## Glycine max LOC100777767 Uncharacterized protein

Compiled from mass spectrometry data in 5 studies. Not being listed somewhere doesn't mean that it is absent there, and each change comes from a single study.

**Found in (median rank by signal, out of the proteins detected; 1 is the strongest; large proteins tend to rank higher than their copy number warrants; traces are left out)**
* root	rank 8 of 5500 (1 study)
* radicle	rank 8 of 3100 (1 study)
* miso (microbial community with Glycine max)	rank 390 of 1200 (1 study)
* seed	rank 830 of 3500 (1 study)
* tofu	rank 730 of 1300 (1 study)
* alternative protein food	rank 2700 of 4300 (1 study)